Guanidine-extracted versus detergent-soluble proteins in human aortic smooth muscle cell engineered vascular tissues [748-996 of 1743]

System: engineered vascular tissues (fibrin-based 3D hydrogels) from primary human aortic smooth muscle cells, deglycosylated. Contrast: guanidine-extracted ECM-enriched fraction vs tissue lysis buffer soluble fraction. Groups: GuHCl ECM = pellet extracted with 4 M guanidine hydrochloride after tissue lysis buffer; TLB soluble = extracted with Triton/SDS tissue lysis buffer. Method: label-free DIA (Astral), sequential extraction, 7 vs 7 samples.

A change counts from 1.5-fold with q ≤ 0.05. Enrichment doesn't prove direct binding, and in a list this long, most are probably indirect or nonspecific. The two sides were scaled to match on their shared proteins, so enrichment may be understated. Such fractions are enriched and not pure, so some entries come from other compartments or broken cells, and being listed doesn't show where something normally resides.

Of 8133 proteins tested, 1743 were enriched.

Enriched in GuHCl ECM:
CLK4: 2.7x, 7/7 agree, q=0.0003; RPL10: 2.7x, 7/7 agree, q=3e-05; IFFO1: 2.7x, 6/6 agree, q=0.0007; ZNF24: 2.7x, 7/7 agree, q=0.0001; POLR3K: 2.7x, 6/7 agree, q=0.008; RAI14: 2.7x, 7/7 agree, q=1e-05; C1QTNF1: 2.7x, 6/7 agree, q=0.004; AATF: 2.7x, 7/7 agree, q=0.0007; AKAP8L: 2.7x, 7/7 agree, q=0.0004; CLU: 2.7x, 6/7 agree, q=0.002; KIF3B: 2.7x, 7/7 agree, q=0.002; ANKRD11: 2.7x, 6/7 agree, q=0.004; CRTC2: 2.7x, 6/6 agree, q=0.0002; DDX3Y: 2.7x, 4/4 agree, q=0.002; ZHX3: 2.7x, 7/7 agree, q=0.0001; KLHL7: 2.7x, 5/5 agree, q=0.009; DTNB: 2.7x, 6/7 agree, q=0.005; SIN3A: 2.7x, 7/7 agree, q=9e-05; IL33: 2.7x, 7/7 agree, q=0.0001; CHD8: 2.7x, 7/7 agree, q=3e-05; POLR1F: 2.6x, 7/7 agree, q=0.001; XAB2: 2.6x, 7/7 agree, q=0.0003; RFC1: 2.6x, 7/7 agree, q=6e-05; CDKN2AIP: 2.6x, 7/7 agree, q=2e-05; KIAA1671: 2.6x, 6/6 agree, q=0.003; ADGRA3: 2.6x, 7/7 agree, q=0.003; TADA1: 2.6x, 6/6 agree, q=0.003; PIBF1: 2.6x, 7/7 agree, q=0.002.
FXR2: 2.6x, 7/7 agree, q=0.0003; GTF2E2: 2.6x, 7/7 agree, q=0.0005; NFIX: 2.6x, 7/7 agree, q=6e-06; POSTN: 2.6x, 7/7 agree, q=9e-05; PCOLCE2: 2.6x, 7/7 agree, q=1e-05; BMP2: 2.6x, 3/3 agree, q=0.02; AGGF1: 2.6x, 4/4 agree, q=0.01; RPL19: 2.6x, 7/7 agree, q=0.0003; LZTS2: 2.6x, 6/6 agree, q=0.005; LOXL1: 2.6x, 7/7 agree, q=4e-06; NCOR1: 2.6x, 7/7 agree, q=9e-05; RPL14: 2.6x, 7/7 agree, q=0.0003; HNRNPA0: 2.6x, 7/7 agree, q=0.0002; POLR2I: 2.6x, 7/7 agree, q=0.0002; BMP1: 2.6x, 7/7 agree, q=6e-06; NOM1: 2.6x, 7/7 agree, q=0.0004; USP54: 2.6x, 3/3 agree, q=0.04; ZNF593: 2.6x, 6/7 agree, q=0.01; GATA6: 2.6x, 7/7 agree, q=0.0006; RPL3: 2.6x, 7/7 agree, q=0.0003; ZSCAN18: 2.6x, 6/6 agree, q=0.005; PRELP: 2.6x, 4/5 agree, q=0.01; RBM12B: 2.6x, 7/7 agree, q=9e-05; DDX17: 2.6x, 7/7 agree, q=6e-06; RPL34: 2.6x, 7/7 agree, q=7e-05; KAT5: 2.6x, 4/5 agree, q=0.02; WDR36: 2.6x, 7/7 agree, q=0.0006; TNFAIP6: 2.6x, 7/7 agree, q=4e-05.
ZNF346: 2.6x, 7/7 agree, q=0.0006; CDYL: 2.6x, 6/6 agree, q=0.001; SVEP1: 2.6x, 7/7 agree, q=0.0001; RPL8: 2.6x, 7/7 agree, q=9e-05; FXR1: 2.6x, 7/7 agree, q=0.0004; NFX1: 2.6x, 7/7 agree, q=3e-05; CRTC1: 2.6x, 7/7 agree, q=0.001; RPL21: 2.6x, 7/7 agree, q=0.0002; RPL13: 2.6x, 7/7 agree, q=0.0004; NRDE2: 2.6x, 7/7 agree, q=0.005; CIR1: 2.6x, 7/7 agree, q=0.001; ZMYM3: 2.5x, 5/5 agree, q=0.02; CDC42EP2: 2.5x, 6/6 agree, q=0.0005; WRNIP1: 2.5x, 7/7 agree, q=0.0003; COL21A1: 2.5x, 4/4 agree, q=0.009; COP1: 2.5x, 3/3 agree, q=0.04; PHF5A: 2.5x, 7/7 agree, q=6e-05; INTS5: 2.5x, 6/7 agree, q=0.008; RBPJ: 2.5x, 7/7 agree, q=0.0007; KIAA1217: 2.5x, 7/7 agree, q=0.0002; GDF15: 2.5x, 7/7 agree, q=0.0002; DNAJB5: 2.5x, 7/7 agree, q=3e-05; C9orf78: 2.5x, 5/7 agree, q=0.01; ABLIM1: 2.5x, 4/4 agree, q=0.01; POLR2H: 2.5x, 7/7 agree, q=4e-05; RPS9: 2.5x, 7/7 agree, q=8e-05; LUC7L: 2.5x, 7/7 agree, q=0.0008; ATAD3B: 2.5x, 7/7 agree, q=0.0008.
PARP4: 2.5x, 7/7 agree, q=0.0002; ORC5: 2.5x, 7/7 agree, q=0.0005; FAM180A: 2.5x, 7/7 agree, q=2e-05; DHX15: 2.5x, 7/7 agree, q=0.0001; ZNF608: 2.5x, 7/7 agree, q=0.002; SYNPO: 2.5x, 7/7 agree, q=0.0004; SESN3: 2.5x, 5/5 agree, q=0.01; KAT7: 2.5x, 7/7 agree, q=0.001; MRPS18A: 2.5x, 7/7 agree, q=2e-05; RSBN1L: 2.5x, 7/7 agree, q=0.002; PSPC1: 2.5x, 7/7 agree, q=0.001; RING1: 2.5x, 7/7 agree, q=0.0001; MKRN2: 2.5x, 7/7 agree, q=2e-05; PRICKLE2: 2.5x, 7/7 agree, q=0.0007; RAI1: 2.5x, 7/7 agree, q=0.0002; CBLL1: 2.5x, 7/7 agree, q=0.0002; CRISPLD2: 2.5x, 7/7 agree, q=0.003; ANAPC10: 2.5x, 7/7 agree, q=0.002; RPL23: 2.5x, 7/7 agree, q=0.0004; AGRN: 2.5x, 7/7 agree, q=0.0004; SRBD1: 2.5x, 7/7 agree, q=1e-05; GNL3L: 2.5x, 7/7 agree, q=0.0001; LRRC42: 2.5x, 6/6 agree, q=0.01; IFT56: 2.5x, 6/7 agree, q=0.004; LPA: 2.5x, 6/7 agree, q=0.02; RIF1: 2.5x, 7/7 agree, q=0.0002; MPHOSPH8: 2.5x, 7/7 agree, q=0.0002; RSBN1: 2.5x, 7/7 agree, q=0.0002.
ANGPTL2: 2.5x, 7/7 agree, q=1e-05; SRRM1: 2.5x, 7/7 agree, q=0.005; MRPL27: 2.5x, 7/7 agree, q=0.0003; MRPS5: 2.5x, 7/7 agree, q=0.0002; PHF1: 2.5x, 7/7 agree, q=4e-05; ZKSCAN4: 2.5x, 3/3 agree, q=0.02; ZNF740: 2.4x, 5/5 agree, q=0.004; RPL32: 2.4x, 7/7 agree, q=0.0008; RPL18A: 2.4x, 7/7 agree, q=0.0003; THOC5: 2.4x, 7/7 agree, q=0.0002; ASXL2: 2.4x, 7/7 agree, q=0.003; HNRNPH1: 2.4x, 7/7 agree, q=4e-05; PHF3: 2.4x, 7/7 agree, q=0.0002; LAS1L: 2.4x, 7/7 agree, q=0.0003; RPL4: 2.4x, 7/7 agree, q=0.0005; NUP62: 2.4x, 7/7 agree, q=0.002; FAM76A: 2.4x, 6/6 agree, q=0.006; RPL17: 2.4x, 7/7 agree, q=0.0006; NUP93: 2.4x, 7/7 agree, q=2e-05; NUP188: 2.4x, 7/7 agree, q=0.001; FBXW8: 2.4x, 7/7 agree, q=0.0004; ARID4B: 2.4x, 6/7 agree, q=0.002; EPB41L5: 2.4x, 7/7 agree, q=2e-05; SLX9: 2.4x, 7/7 agree, q=0.0006; GPATCH1: 2.4x, 7/7 agree, q=0.006; DYNC2I1: 2.4x, 7/7 agree, q=0.002; CRIPT: 2.4x, 7/7 agree, q=0.002; CINP: 2.4x, 6/6 agree, q=0.002.
ZCCHC4: 2.4x, 7/7 agree, q=0.0007; GREM1: 2.4x, 7/7 agree, q=0.0002; SCUBE3: 2.4x, 4/4 agree, q=0.002; MRPL32: 2.4x, 7/7 agree, q=0.0002; ESM1: 2.4x, 5/5 agree, q=0.004; USP34: 2.4x, 7/7 agree, q=0.001; DCAF5: 2.4x, 7/7 agree, q=0.0001; CHD2: 2.4x, 7/7 agree, q=8e-05; GDPD3: 2.4x, 4/5 agree, q=0.02; POLR3E: 2.4x, 7/7 agree, q=0.002; KMT2C: 2.4x, 4/5 agree, q=0.04; RPL39/RPL39P5: 2.4x, 6/7 agree, q=0.01; TAOK2: 2.4x, 7/7 agree, q=0.0003; NEURL4: 2.4x, 7/7 agree, q=0.001; KIF21A: 2.4x, 6/7 agree, q=0.007; SIPA1L1: 2.4x, 7/7 agree, q=0.0002; RPL36A: 2.4x, 7/7 agree, q=0.0007; H1-10: 2.4x, 7/7 agree, q=0.002; MRM2: 2.4x, 4/4 agree, q=0.02; RBM39: 2.4x, 7/7 agree, q=9e-06; ALKBH3: 2.4x, 7/7 agree, q=0.0005; UBR2: 2.4x, 7/7 agree, q=0.0009; ORM1: 2.4x, 6/7 agree, q=0.006; BAP1: 2.4x, 7/7 agree, q=0.0005; RNPC3: 2.4x, 7/7 agree, q=0.0008; MYCBP2: 2.4x, 7/7 agree, q=0.0005; RANBP2: 2.4x, 7/7 agree, q=0.0001; MDC1: 2.4x, 7/7 agree, q=0.0007.
FRMD4A: 2.4x, 7/7 agree, q=0.0002; HP1BP3: 2.3x, 7/7 agree, q=0.002; SERPINA10: 2.3x, 5/6 agree, q=0.01; MAU2: 2.3x, 7/7 agree, q=0.0009; GULP1: 2.3x, 7/7 agree, q=3e-05; SEMA3C: 2.3x, 7/7 agree, q=0.0001; MRE11: 2.3x, 7/7 agree, q=3e-05; RPL27: 2.3x, 7/7 agree, q=0.002; IFRD1: 2.3x, 6/6 agree, q=0.008; KIF3A: 2.3x, 7/7 agree, q=9e-05; BMI1: 2.3x, 7/7 agree, q=0.0008; TGFBI: 2.3x, 7/7 agree, q=5e-05; ARSJ: 2.3x, 3/3 agree, q=0.01; METTL5: 2.3x, 7/7 agree, q=0.001; RBM47: 2.3x, 6/7 agree, q=0.02; TFIP11: 2.3x, 7/7 agree, q=0.0003; NMNAT1: 2.3x, 6/7 agree, q=0.002; RPL28: 2.3x, 7/7 agree, q=0.0003; ADAMTS1: 2.3x, 7/7 agree, q=2e-05; PHF23: 2.3x, 7/7 agree, q=0.001; FBN1: 2.3x, 6/7 agree, q=0.03; CSRP2: 2.3x, 7/7 agree, q=4e-05; NFIC: 2.3x, 7/7 agree, q=4e-05; UTP3: 2.3x, 7/7 agree, q=0.0004; HDAC1: 2.3x, 7/7 agree, q=7e-05; NSD2: 2.3x, 6/6 agree, q=0.002; DNAJB9: 2.3x, 6/7 agree, q=0.003; ACD: 2.3x, 5/5 agree, q=0.002.
RIOX1: 2.3x, 7/7 agree, q=8e-05; ZC3H18: 2.3x, 7/7 agree, q=0.002; RRP36: 2.3x, 7/7 agree, q=0.004; MRPS11: 2.3x, 7/7 agree, q=8e-05; DACT1: 2.3x, 6/6 agree, q=0.008; APOBEC3F: 2.3x, 7/7 agree, q=9e-05; SETDB1: 2.3x, 7/7 agree, q=0.002; SKIL: 2.3x, 4/4 agree, q=0.02; SOS2: 2.3x, 3/3 agree, q=0.03; DDX5: 2.3x, 7/7 agree, q=4e-05; RPL15: 2.3x, 7/7 agree, q=0.0004; ARGLU1: 2.3x, 7/7 agree, q=0.001; RPL6: 2.3x, 7/7 agree, q=0.001; SDCBP: 2.3x, 7/7 agree, q=0.002; FMR1: 2.3x, 7/7 agree, q=0.0007; LAMA4: 2.3x, 7/7 agree, q=6e-05; TPRN: 2.3x, 4/4 agree, q=0.005; TOP1: 2.3x, 7/7 agree, q=0.0004; YPEL5: 2.3x, 6/7 agree, q=0.004; ATAD3A: 2.3x, 7/7 agree, q=0.0002; SRSF6: 2.3x, 7/7 agree, q=0.001; UHRF2: 2.3x, 7/7 agree, q=3e-05; DHX8: 2.3x, 7/7 agree, q=3e-05; RPS6: 2.3x, 7/7 agree, q=0.002; HECA: 2.3x, 7/7 agree, q=0.001; NSMCE2: 2.3x, 7/7 agree, q=0.001; PRPF38B: 2.3x, 7/7 agree, q=0.0001; GORAB: 2.3x, 7/7 agree, q=0.0003.
CCAR2: 2.3x, 7/7 agree, q=0.0004; ATAT1: 2.3x, 6/6 agree, q=0.006; TOP2A: 2.3x, 6/6 agree, q=0.0003; NSMCE4A: 2.3x, 7/7 agree, q=0.0001; MAP4K4: 2.3x, 7/7 agree, q=1e-05; MRPL2: 2.3x, 7/7 agree, q=0.0007; ZNF143: 2.3x, 7/7 agree, q=0.0004; TK1: 2.3x, 4/4 agree, q=0.02; YAF2: 2.3x, 7/7 agree, q=0.004; KIFAP3: 2.3x, 7/7 agree, q=3e-05; TOE1: 2.3x, 7/7 agree, q=0.0001; MRPL55: 2.3x, 7/7 agree, q=0.0004; TBP: 2.3x, 7/7 agree, q=0.0002; RPS4X: 2.3x, 7/7 agree, q=2e-05; TAF5L: 2.3x, 5/6 agree, q=0.005; BNC2: 2.3x, 5/6 agree, q=0.05; CACNB3: 2.3x, 7/7 agree, q=0.001; TRIM26: 2.3x, 7/7 agree, q=7e-05; MRPS15: 2.3x, 7/7 agree, q=0.002; RPS4Y1: 2.3x, 3/3 agree, q=0.004; TBL3: 2.2x, 7/7 agree, q=0.001; FSAF1: 2.2x, 6/7 agree, q=0.05; MAD2L1: 2.2x, 7/7 agree, q=0.002; PLAT: 2.2x, 7/7 agree, q=0.0009; CP: 2.2x, 6/7 agree, q=0.01.